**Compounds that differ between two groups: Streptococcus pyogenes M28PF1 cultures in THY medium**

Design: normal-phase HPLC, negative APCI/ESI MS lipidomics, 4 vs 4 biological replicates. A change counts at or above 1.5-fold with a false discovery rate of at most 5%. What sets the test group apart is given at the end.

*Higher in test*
Compound	Fold	Same direction in
DeoxCL 70:3	54-fold	4/4
CL 70:2	42-fold	4/4
PG 36:1	23-fold	4/4
MGDG 36:1	18-fold	4/4
DGDG 36:1	13-fold	4/4
DeoxCL 68:3	8.2-fold	4/4
CL 68:2	7.9-fold	4/4
CL 70:3	7.6-fold	4/4
MGDG 35:1	6.5-fold	4/4

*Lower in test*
Compound	Fold	Same direction in
CL 64:4	9.5-fold	4/4
CL 64:3	6.1-fold	4/4
CL 62:2	5.7-fold	4/4
DeoxCL 66:5	5.6-fold	4/4
DeoxCL 64:4	5.6-fold	4/4
MGDG 34:3	5-fold	4/4
PG 34:3	4.3-fold	4/4
MGDG 32:2	4-fold	4/4
CL 62:1	2.9-fold	4/4
PG 32:2	2.2-fold	4/4
CL 68:4	2.1-fold	4/4
DeoxCL 68:5	2.1-fold	4/4
DeoxCL 66:4	2-fold	4/4
CL 66:3	2-fold	4/4
MGDG 34:2	1.8-fold	4/4
CL 64:2	1.8-fold	4/4

The comparison: FabT mutant vs wild type, grown in THY. FabT is a transcriptional repressor that shuts down the type II fatty acid synthesis (FASII) genes when acyl-ACP accumulates, giving feedback control over membrane fatty acid production. Here a FabT mutant of an M28 Streptococcus pyogenes strain was compared with its wild-type parent, both grown in THY broth to mid-exponential phase. Phosphatidylglycerol, cardiolipin and glycolipid species were then measured by normal-phase liquid chromatography with mass spectrometry.

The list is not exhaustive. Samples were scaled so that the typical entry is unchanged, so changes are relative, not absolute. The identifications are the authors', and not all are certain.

The shift runs through every lipid class together. Species with long, mostly monounsaturated chains, such as CL 70:2, PG 36:1, MGDG 36:1 and DGDG 36:1, rise in the mutant, while shorter or more unsaturated species, such as CL 64:4, CL 62:2, MGDG 34:3 and PG 34:3, fall. The values are relative abundances within each sample, so increases in some species are partly mirrored by decreases in others.